**ZEAMMB73_Zm00001d016166 (Phosphoenolpyruvate carboxylase), Zea mays [A0A1D6H5Z9]**

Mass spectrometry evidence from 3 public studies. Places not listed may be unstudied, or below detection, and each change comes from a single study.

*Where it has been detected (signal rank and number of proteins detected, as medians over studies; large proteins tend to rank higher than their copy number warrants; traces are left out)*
leaf; rank 310 of 1700 (1 study)
embryo; rank 710 of 1700 (1 study)

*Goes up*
live vs autoclaved Andropogon inoculum, both under drought [roots of greenhouse-grown maize plants inoculated with Andropogon virginicus soil rhizobiota]: quantified only in drought, live (n=3)

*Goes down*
callus induced from immature embryo (one month) vs immature embryo [callus induced in culture from immature zygotic embryos of maize Tuxpeño VS-535 vs immature zygotic embryos of maize Tuxpeño VS-535]: 1.9× (n=3)